Kinesin-like protein Klp61F (Klp61F) in Drosophila melanogaster [P46863]

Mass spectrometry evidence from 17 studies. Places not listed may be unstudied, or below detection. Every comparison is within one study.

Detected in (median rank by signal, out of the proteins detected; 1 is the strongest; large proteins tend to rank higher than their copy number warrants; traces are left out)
- S2R+ cells: no. 370 of 4200 (1 study)
- preblastoderm embryo extract: no. 720 of 2500 (1 study)
- S2 cells: no. 720 of 1400 (1 study)
- S2 cells (Drosophila melanogaster with Cricket paralysis virus): no. 730 of 1400 (1 study)
- embryo: no. 910 of 1600 (1 study)
- testis: no. 1900 of 5700 (1 study)
- head: no. 1800 of 3800 (1 study)
- prepupa: no. 2900 of 6900 (1 study)
- larva: no. 3200 of 5000 (1 study)

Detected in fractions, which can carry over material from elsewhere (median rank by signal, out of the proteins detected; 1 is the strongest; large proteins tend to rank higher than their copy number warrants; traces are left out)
- ovarian somatic cells, chromatin: no. 81 of 690 (1 study)
- Kc167 cells, nucleus: no. 200 of 3600 (1 study)
- L2-4 cells, chromatin: no. 280 of 3400 (1 study)
- embryo, nucleus: no. 300 of 3600 (1 study)
- S2 cells, lipid droplets: no. 450 of 4100 (1 study)
- L2-4 cells, final pellet: no. 500 of 3300 (1 study)
- L2-4 cells, soluble nuclear extract: no. 700 of 3800 (1 study)
- L2-4 cells, membranes: no. 940 of 3900 (1 study)
- L2-4 cells, cytoplasm: no. 870 of 3300 (1 study)

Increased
- indirect flight muscles of adult Drosophila melanogaster; salm knockdown vs wild type: 4.2× (n=2)

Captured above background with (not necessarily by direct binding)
- anti-protein A pull-downs from cryo-milled Drosophila melanogaster embryos; NTAP-Ph pull-down vs mock pull-down: 3.1× (n=3)
- oligo-dT polyA+ RNA pull-downs from Drosophila S2 cells; UV crosslinked vs non-crosslinked: 15× (n=3)
- oligo-dT polyA+ RNA pull-downs from Drosophila S2 cells; formaldehyde crosslinked vs non-crosslinked: 9.5× (n=3)
- nucleic acid affinity pull-downs from lysates of Drosophila melanogaster S2 cells; double-stranded ISD vs single-stranded ISD DNA: quantified only in dsISD DNA (n=3)
- anti-HA pull-downs from wing imaginal discs of third-instar Drosophila melanogaster larvae; SmD3::HA pull-down vs no-tag control: 15× (n=4)